**Klebsiella pneumoniae rpsL – Small ribosomal subunit protein uS12**

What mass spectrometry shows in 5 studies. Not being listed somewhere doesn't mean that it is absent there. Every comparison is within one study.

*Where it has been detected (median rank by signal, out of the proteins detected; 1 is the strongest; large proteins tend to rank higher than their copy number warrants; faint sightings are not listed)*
cultured cells — rank 330 of 1700 (5 studies, 120 to 550)

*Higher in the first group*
lyophilized vs flash-frozen cell pellets before bead-beating — cultured Klebsiella pneumoniae multi-drug resistant clinical isolate KC32 cells grown in LB broth — 94-fold (n=5)
lyophilized vs flash-frozen cell pellets before bead-beating — cultured Klebsiella pneumoniae multi-drug resistant clinical isolate KC89 cells grown in LB broth — 20-fold (n=3)